## Mannose-1-phosphate guanylyltransferase 1 (CYT1) in Arabidopsis thaliana

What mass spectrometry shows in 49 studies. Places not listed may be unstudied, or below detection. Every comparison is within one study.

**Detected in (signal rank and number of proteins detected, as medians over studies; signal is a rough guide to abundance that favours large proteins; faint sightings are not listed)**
• leaf epidermis (Arabidopsis thaliana with Fusarium graminearum)	rank 570 of 3600 (1 study)
• leaf epidermis	rank 680 of 3700 (1 study)
• shoot	rank 1000 of 4400 (5 studies, 640 to 2400)
• rosette	rank 880 of 3100 (4 studies, 710 to 1100)
• root	rank 1200 of 5700 (6 studies, 840 to 3800)
• seedling	rank 1200 of 4300 (15 studies, middle half 1100 to 1500)
• whole plant	rank 1300 of 4600 (5 studies, 980 to 4400)
• cell suspension culture	rank 1300 of 4800 (1 study)
• leaf	rank 1300 of 2900 (10 studies, middle half 960 to 1600)
• cultured cells	rank 1800 of 5100 (2 studies, 1600 to 2000)
• seed	rank 2400 of 7800 (1 study)
• seedling (Arabidopsis thaliana with Actinacidiphila bryophytorum)	rank 1300 of 2400 (1 study)
• seedling (Arabidopsis thaliana with Actinacidiphila cocklensis)	rank 1300 of 2400 (1 study)

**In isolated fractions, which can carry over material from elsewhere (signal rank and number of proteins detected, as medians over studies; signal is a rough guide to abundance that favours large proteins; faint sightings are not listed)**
• cell suspension culture, soluble fraction	rank 490 of 6000 (1 study)
• hypocotyl, cytosol	rank 780 of 2900 (1 study)

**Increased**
• whole seedlings of Arabidopsis thaliana Col-0 grown 3 days in the dark; 72 h white light vs 0 h (etiolated): 1.7-fold (n=3)
• seedlings of Arabidopsis thaliana Col-0; 150 mM NaCl for 2 days vs untreated, in Col-0: 1.8-fold (n=3)

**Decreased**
• seeds of Arabidopsis thaliana accession Cvi-0 vs seeds of Arabidopsis thaliana accession Col-0; Cvi-0 vs Col-0, imbibed seeds, monosomal fraction: 2.8-fold (n=3)
• seeds of Arabidopsis thaliana accession Cvi-0 vs seeds of Arabidopsis thaliana accession Col-0; Cvi-0 vs Col-0, imbibed seeds, polysomal fraction: 5.7-fold (n=3)

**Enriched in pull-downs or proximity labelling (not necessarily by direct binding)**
• anti-GFP pull-downs from leaves of adult Arabidopsis thaliana plants inoculated with Pseudomonas syringae pv. tomato DC3000 hrcC-; YFP-RH3 pull-down vs untransformed control, Pst DC3000 hrcC- inoculated: 3.2-fold (n=3)
• anti-GFP pull-downs from 3-week-old Arabidopsis thaliana plants; AtMC3-GFP pull-down vs wild-type (no GFP) pull-down, both well-watered: 6.8-fold (n=4)